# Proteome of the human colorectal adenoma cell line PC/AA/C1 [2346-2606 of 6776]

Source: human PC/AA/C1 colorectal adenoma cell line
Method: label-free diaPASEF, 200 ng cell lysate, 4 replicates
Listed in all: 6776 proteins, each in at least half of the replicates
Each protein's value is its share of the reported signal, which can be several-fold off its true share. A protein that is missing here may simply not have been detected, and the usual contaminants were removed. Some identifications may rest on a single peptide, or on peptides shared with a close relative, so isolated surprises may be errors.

Transformer-2 protein homolog alpha (TRA2A)  49 ppm
High affinity cationic amino acid transporter 1 (SLC7A1)  49 ppm
MAP3K12-binding inhibitory protein 1 (MBIP)  49 ppm
tRNA methyltransferase 10 homolog C (TRMT10C)  49 ppm
26S proteasome non-ATPase regulatory subunit 2 (PSMD2)  49 ppm
Eukaryotic translation initiation factor 1A, X-chromosomal (EIF1AX)  49 ppm
Neuronal calcium sensor 1 (NCS1)  49 ppm
RNA-binding protein FXR1 (FXR1)  49 ppm
DNA-directed RNA polymerase II subunit RPB3 (POLR2C)  49 ppm
Protein DGCR6L (DGCR6L)  49 ppm
General transcription factor II-I (GTF2I)  49 ppm
Long-chain fatty acid transport protein 4 (SLC27A4)  49 ppm
BAG family molecular chaperone regulator 4 (BAG4)  49 ppm
Renin receptor (ATP6AP2)  49 ppm
Tetraspanin-15 (TSPAN15)  48 ppm
T-cell immunomodulatory protein (ITFG1)  48 ppm
Mitochondrial inner membrane m-AAA protease component AFG3L2 (AFG3L2)  48 ppm
Signal recognition particle 19 kDa protein (SRP19)  48 ppm
ATP synthase subunit s, mitochondrial (DMAC2L)  48 ppm
Sharpin (SHARPIN)  48 ppm
Galactocerebrosidase (GALC)  48 ppm
DNA-binding protein inhibitor ID-1 (ID1)  48 ppm
p53 apoptosis effector related to PMP-22 (PERP)  48 ppm
Taperin (TPRN)  48 ppm
Peptidyl-prolyl cis-trans isomerase NIMA-interacting 4 (PIN4)  48 ppm
Autophagy protein 5 (ATG5)  48 ppm
NAD-dependent malic enzyme, mitochondrial (ME2)  48 ppm
Syntenin-1 (SDCBP)  48 ppm
Twisted gastrulation protein homolog 1 (TWSG1)  48 ppm
Translin-associated protein X (TSNAX)  48 ppm
Actin-related protein 2/3 complex subunit 1B (ARPC1B)  48 ppm
Methylosome protein WDR77 (WDR77)  48 ppm
Bromodomain-containing protein 4 (BRD4)  48 ppm
Fatty acid synthase (FASN)  48 ppm
Protein HTATIP2 (HTATIP2)  48 ppm
NELL2-interacting cell ontogeny regulator 1 (NICOL1)  48 ppm
Ubiquitin-conjugating enzyme E2 R2 (UBE2R2)  48 ppm
V-type proton ATPase catalytic subunit A (ATP6V1A)  48 ppm
Solute carrier family 12 member 7 (SLC12A7)  48 ppm
ATPase GET3 (GET3)  48 ppm
Annexin A6 (ANXA6)  48 ppm
Centromere protein H (CENPH)  48 ppm
Large ribosomal subunit protein eL22 (RPL22)  48 ppm
Lipid droplet-associated hydrolase (LDAH)  48 ppm
Deoxyhypusine synthase (DHPS)  48 ppm
Cytochrome b-c1 complex subunit 9 (UQCR10)  48 ppm
Plakophilin-2 (PKP2)  48 ppm
COMM domain-containing protein 5 (COMMD5)  48 ppm
Alkyldihydroxyacetonephosphate synthase, peroxisomal (AGPS)  47 ppm
N-acetylgalactosamine-6-sulfatase (GALNS)  47 ppm
Presenilin-1 (PSEN1)  47 ppm
Isoleucine--tRNA ligase, cytoplasmic (IARS1)  47 ppm
Dynamin-1-like protein (DNM1L)  47 ppm
Integrin-linked kinase-associated serine/threonine phosphatase 2C (ILKAP)  47 ppm
Protein phosphatase 1 regulatory subunit 12C (PPP1R12C)  47 ppm
2-oxoisovalerate dehydrogenase subunit alpha, mitochondrial (BCKDHA)  47 ppm
Transforming growth factor-beta-induced protein ig-h3 (TGFBI)  47 ppm
Palmitoyltransferase ZDHHC20 (ZDHHC20)  47 ppm
ATP synthase F(1) complex subunit gamma, mitochondrial (ATP5F1C)  47 ppm
Metaxin-1 (MTX1)  47 ppm
GTPase KRas (KRAS)  47 ppm
Coiled-coil-helix-coiled-coil-helix domain-containing protein 7 (CHCHD7)  47 ppm
Acidic leucine-rich nuclear phosphoprotein 32 family member E (ANP32E)  47 ppm
Thioredoxin domain-containing protein 15 (TXNDC15)  47 ppm
Tumor-associated calcium signal transducer 2 (TACSTD2)  47 ppm
Ectonucleoside triphosphate diphosphohydrolase 8 (ENTPD8)  47 ppm
Claudin-12 (CLDN12)  47 ppm
Regulator of nonsense transcripts 1 (UPF1)  47 ppm
PIH1 domain-containing protein 1 (PIH1D1)  47 ppm
Interleukin-13 receptor subunit alpha-1 (IL13RA1)  47 ppm
Eukaryotic translation initiation factor 2 subunit 3 (EIF2S3)  47 ppm
Protein SEC13 homolog (SEC13)  47 ppm
Thiamine-triphosphatase (THTPA)  47 ppm
Protein YIPF4 (YIPF4)  47 ppm
Interferon gamma receptor 1 (IFNGR1)  47 ppm
Signal-induced proliferation-associated protein 1 (SIPA1)  46 ppm
RanBP-type and C3HC4-type zinc finger-containing protein 1 (RBCK1)  46 ppm
Protein NDRG3 (NDRG3)  46 ppm
RILP-like protein 1 (RILPL1)  46 ppm
COP9 signalosome complex subunit 5 (COPS5)  46 ppm
Poly [ADP-ribose] polymerase 1 (PARP1)  46 ppm
Large ribosomal subunit protein uL4m (MRPL4)  46 ppm
Large ribosomal subunit protein eL32 (RPL32)  46 ppm
Small ribosomal subunit protein mS35 (MRPS35)  46 ppm
Nicotinate-nucleotide pyrophosphorylase [carboxylating] (QPRT)  46 ppm
Polypeptide N-acetylgalactosaminyltransferase 3 (GALNT3)  46 ppm
Receptor-type tyrosine-protein phosphatase kappa (PTPRK)  46 ppm
Scaffold attachment factor B2 (SAFB2)  46 ppm
BMP and activin membrane-bound inhibitor homolog (BAMBI)  46 ppm
Interleukin-10 receptor subunit beta (IL10RB)  46 ppm
PHD finger protein 10 (PHF10)  46 ppm
Protransforming growth factor alpha (TGFA)  46 ppm
Ashwin (C2orf49)  46 ppm
Ephrin-A1 (EFNA1)  46 ppm
Ras-related protein R-Ras (RRAS)  46 ppm
26S proteasome non-ATPase regulatory subunit 6 (PSMD6)  46 ppm
Tripartite motif-containing protein 29 (TRIM29)  46 ppm
Spindle and kinetochore-associated protein 3 (SKA3)  46 ppm
Phosphatidylinositol 4-kinase type 2-alpha (PI4K2A)  46 ppm
Protein phosphatase 3 catalytic subunit alpha (PPP3CA)  46 ppm
Mannose-P-dolichol utilization defect 1 protein (MPDU1)  46 ppm
26S proteasome non-ATPase regulatory subunit 5 (PSMD5)  46 ppm
Pygopus homolog 2 (PYGO2)  46 ppm
Dolichyl-diphosphooligosaccharide--protein glycosyltransferase subunit STT3B (STT3B)  45 ppm
Ubiquitin-conjugating enzyme E2 T (UBE2T)  45 ppm
Palmitoyl-protein thioesterase ABHD10, mitochondrial (ABHD10)  45 ppm
Squalene synthase (FDFT1)  45 ppm
Heat shock factor protein 1 (HSF1)  45 ppm
Trinucleotide repeat-containing gene 6B protein (TNRC6B)  45 ppm
Eukaryotic translation initiation factor 3 subunit L (EIF3L)  45 ppm
Inosine-5'-monophosphate dehydrogenase 2 (IMPDH2)  45 ppm
Male-enhanced antigen 1 (MEA1)  45 ppm
Protein mono-ADP-ribosyltransferase PARP4 (PARP4)  45 ppm
Small ribosomal subunit protein bS21m (MRPS21)  45 ppm
Mitochondrial peptide methionine sulfoxide reductase (MSRA)  45 ppm
E3 ubiquitin-protein ligase ZNRF2 (ZNRF2)  45 ppm
DNA-directed RNA polymerase I subunit RPA34 (POLR1G)  45 ppm
Torsin-1B (TOR1B)  45 ppm
Protein O-glucosyltransferase 1 (POGLUT1)  45 ppm
S-methyl-5'-thioadenosine phosphorylase (MTAP)  45 ppm
Aminopeptidase B (RNPEP)  45 ppm
Nicotinamide phosphoribosyltransferase (NAMPT)  45 ppm
Costars family protein ABRACL (ABRACL)  45 ppm
Protein LSM14 homolog A (LSM14A)  45 ppm
G-protein coupled receptor family C group 5 member C (GPRC5C)  45 ppm
Valine--tRNA ligase (VARS1)  45 ppm
Trinucleotide repeat-containing gene 6C protein (TNRC6C)  45 ppm
DNA excision repair protein ERCC-5 (ERCC5)  45 ppm
Septin-2 (SEPTIN2)  45 ppm
Ubiquitin recognition factor in ER-associated degradation protein 1 (UFD1)  45 ppm
Protein farnesyltransferase/geranylgeranyltransferase type-1 subunit alpha (FNTA)  45 ppm
Spermatid perinuclear RNA-binding protein (STRBP)  45 ppm
Large ribosomal subunit protein eL30 (RPL30)  45 ppm
Ubiquitin-like protein 3 (UBL3)  45 ppm
Cysteine-rich PDZ-binding protein (CRIPT)  45 ppm
Transmembrane emp24 domain-containing protein 5 (TMED5)  45 ppm
Insulin-like growth factor 2 mRNA-binding protein 1 (IGF2BP1)  45 ppm
Lysosomal phospholipase A and acyltransferase (PLA2G15)  45 ppm
Cell migration-inducing and hyaluronan-binding protein (CEMIP)  44 ppm
Apolipoprotein B receptor (APOBR)  44 ppm
Calbindin (CALB1)  44 ppm
Evolutionarily conserved signaling intermediate in Toll pathway, mitochondrial (ECSIT)  44 ppm
Serine/threonine-protein phosphatase PP1-gamma catalytic subunit (PPP1CC)  44 ppm
E3 ubiquitin-protein ligase makorin-1 (MKRN1)  44 ppm
Zinc finger CCCH domain-containing protein 18 (ZC3H18)  44 ppm
Prolyl endopeptidase (PREP)  44 ppm
26S proteasome regulatory subunit 8 (PSMC5)  44 ppm
FK506-binding protein 15 (FKBP15)  44 ppm
Phenylalanine--tRNA ligase beta subunit (FARSB)  44 ppm
Vesicle transport protein SFT2C (SFT2D3)  44 ppm
Homeobox protein MSX-2 (MSX2)  44 ppm
Double-strand-break repair protein rad21 homolog (RAD21)  44 ppm
La-related protein 1 (LARP1)  44 ppm
Actin-related protein 2/3 complex subunit 2 (ARPC2)  44 ppm
Septin-7 (SEPTIN7)  44 ppm
mRNA-decapping enzyme 1B (DCP1B)  44 ppm
Uncharacterized protein C11orf52 (C11orf52)  44 ppm
CCHC-type zinc finger nucleic acid binding protein (CNBP)  44 ppm
OTU domain-containing protein 5 (OTUD5)  44 ppm
Histone deacetylase complex subunit SAP30 (SAP30)  44 ppm
RING finger protein unkempt homolog (UNK)  44 ppm
Sodium-coupled neutral amino acid transporter 5 (SLC38A5)  44 ppm
Dysbindin (DTNBP1)  44 ppm
Uncharacterized protein C14orf119 (C14orf119)  44 ppm
Cell division cycle-associated protein 3 (CDCA3)  44 ppm
Tissue factor (F3)  44 ppm
PABIR family member 2 (PABIR2)  44 ppm
E3 ubiquitin-protein ligase RNF220 (RNF220)  44 ppm
Synaptotagmin-like protein 1 (SYTL1)  44 ppm
Cyclin-Y (CCNY)  44 ppm
Cysteine-rich tail protein 1 (CYSRT1)  44 ppm
Electrogenic aspartate/glutamate antiporter SLC25A13, mitochondrial (SLC25A13)  44 ppm
Palmitoyltransferase ZDHHC5 (ZDHHC5)  43 ppm
Zinc finger protein 706 (ZNF706)  43 ppm
Testis-specific Y-encoded-like protein 1 (TSPYL1)  43 ppm
Ras-related protein Rab-4A (RAB4A)  43 ppm
Insulin-like growth factor 2 mRNA-binding protein 2 (IGF2BP2)  43 ppm
Prolow-density lipoprotein receptor-related protein 1 (LRP1)  43 ppm
U5 small nuclear ribonucleoprotein 200 kDa helicase (SNRNP200)  43 ppm
Xaa-Arg dipeptidase (PM20D2)  43 ppm
SAGA-associated factor 29 (SGF29)  43 ppm
Sulfotransferase 1A1 (SULT1A1)  43 ppm
Vacuolar protein sorting-associated protein 35 (VPS35)  43 ppm
Centrosomal protein 20 (CEP20)  43 ppm
Poly(rC)-binding protein 3 (PCBP3)  43 ppm
Ubiquitin carboxyl-terminal hydrolase 5 (USP5)  43 ppm
Arginine-glutamic acid dipeptide repeats protein (RERE)  43 ppm
Adhesion G-protein coupled receptor G1 (ADGRG1)  43 ppm
Immortalization up-regulated protein (IMUP)  43 ppm
Alpha- and gamma-adaptin-binding protein p34 (AAGAB)  43 ppm
Nucleus accumbens-associated protein 1 (NACC1)  43 ppm
Heat shock 70 kDa protein 13 (HSPA13)  43 ppm
Large ribosomal subunit protein bL32m (MRPL32)  43 ppm
Phosphopantothenoylcysteine decarboxylase (PPCDC)  43 ppm
Sciellin (SCEL)  43 ppm
Ribonuclease H2 subunit A (RNASEH2A)  43 ppm
E3 ubiquitin-protein ligase KCMF1 (KCMF1)  43 ppm
Protein FAM184A (FAM184A)  43 ppm
ADP-ribosylation factor-like protein 15 (ARL15)  43 ppm
Putative E3 ubiquitin-protein ligase UBR7 (UBR7)  43 ppm
PMS1 protein homolog 1 (PMS1)  43 ppm
Retinoid-inducible serine carboxypeptidase (SCPEP1)  43 ppm
Obg-like ATPase 1 (OLA1)  43 ppm
Pre-mRNA-processing factor 40 homolog A (PRPF40A)  43 ppm
Prostaglandin E synthase (PTGES)  42 ppm
Defensin alpha 5 (DEFA5)  42 ppm
Succinate dehydrogenase assembly factor 4, mitochondrial (SDHAF4)  42 ppm
Large ribosomal subunit protein mL44 (MRPL44)  42 ppm
Kin of IRRE-like protein 1 (KIRREL1)  42 ppm
Transcriptional repressor p66-beta (GATAD2B)  42 ppm
Large ribosomal subunit protein uL11m (MRPL11)  42 ppm
Tumor necrosis factor receptor superfamily member 10C (TNFRSF10C)  42 ppm
Probable thioesterase PNKD (PNKD)  42 ppm
Transmembrane protein 230 (TMEM230)  42 ppm
Syntaxin-10 (STX10)  42 ppm
Polypeptide N-acetylgalactosaminyltransferase 2 (GALNT2)  42 ppm
Laminin subunit alpha-5 (LAMA5)  42 ppm
Lumican (LUM)  42 ppm
Centromere protein F (CENPF)  42 ppm
INO80 complex subunit E (INO80E)  42 ppm
AN1-type zinc finger protein 3 (ZFAND3)  42 ppm
Thymosin beta-10 (TMSB10)  42 ppm
Small ribosomal subunit protein uS2m (MRPS2)  42 ppm
Large ribosomal subunit protein uL16m (MRPL16)  42 ppm
Trehalase (TREH)  42 ppm
Zinc finger CCCH domain-containing protein 15 (ZC3H15)  42 ppm
Golgi resident protein GCP60 (ACBD3)  42 ppm
Rho-related GTP-binding protein RhoB (RHOB)  42 ppm
ATPase family AAA domain-containing protein 3A (ATAD3A)  42 ppm
Supervillin (SVIL)  42 ppm
Nuclear pore complex protein Nup153 (NUP153)  41 ppm
Calcium-binding protein 39-like (CAB39L)  41 ppm
Cytoplasmic dynein 1 intermediate chain 2 (DYNC1I2)  41 ppm
Eukaryotic translation initiation factor 3 subunit E (EIF3E)  41 ppm
Cdc42-interacting protein 4 (TRIP10)  41 ppm
Lysophosphatidylserine lipase ABHD12 (ABHD12)  41 ppm
Large ribosomal subunit protein bL34m (MRPL34)  41 ppm
AP-2 complex subunit beta (AP2B1)  41 ppm
FYVE, RhoGEF and PH domain-containing protein 3 (FGD3)  41 ppm
Leucine-rich repeat and calponin homology domain-containing protein 1 (LRCH1)  41 ppm
Phosphoserine phosphatase (PSPH)  41 ppm
Diamine oxidase [copper-containing] (AOC1)  41 ppm
Vacuolar protein sorting-associated protein 26A (VPS26A)  41 ppm
2'-5'-oligoadenylate synthase 1 (OAS1)  41 ppm
Delta(24)-sterol reductase (DHCR24)  41 ppm
Serine/threonine-protein phosphatase 2A activator (PTPA)  41 ppm
Alpha-1,6-mannosylglycoprotein 6-beta-N-acetylglucosaminyltransferase A (MGAT5)  41 ppm
Sulfhydryl oxidase 2 (QSOX2)  41 ppm
IST1 homolog (IST1)  41 ppm
Ras-related protein Rab-1B (RAB1B)  41 ppm
Mitochondrial-processing peptidase subunit alpha (PMPCA)  41 ppm
CYFIP-related Rac1 interactor B (CYRIB)  41 ppm
Small ribosomal subunit protein uS19 (RPS15)  41 ppm
Large ribosomal subunit protein mL37 (MRPL37)  41 ppm
CD99 antigen-like protein 2 (CD99L2)  41 ppm
U6 snRNA-associated Sm-like protein LSm2 (LSM2)  41 ppm
Large ribosomal subunit protein bL28m (MRPL28)  41 ppm
Biorientation of chromosomes in cell division protein 1 (BOD1)  41 ppm
Phenylalanine--tRNA ligase alpha subunit (FARSA)  41 ppm
Arf-GAP domain and FG repeat-containing protein 1 (AGFG1)  41 ppm
Krueppel-like factor 3 (KLF3)  41 ppm